# Imidazole glycerol phosphate synthase subunit HisH (hisH), Staphylococcus aureus [A0A0H2XKG0]

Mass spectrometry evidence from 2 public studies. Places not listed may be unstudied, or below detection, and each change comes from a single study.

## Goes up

  6 µM L15 (5 h) vs DMSO [Staphylococcus aureus USA300 Lac (JE2) cells]: 3.1x (n=4)
  growth on bovine serum vs growth on BHI [Staphylococcus aureus JE2 (MRSA) cultures grown on agar]: quantified only in Serum (n=5)
  growth in milk vs growth on BHI [Staphylococcus aureus JE2 (MRSA) cultures grown on agar]: quantified only in Milk (n=5)

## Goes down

  growth in milk vs growth on bovine serum [Staphylococcus aureus JE2 (MRSA) cultures grown on agar]: 2.8x (n=5)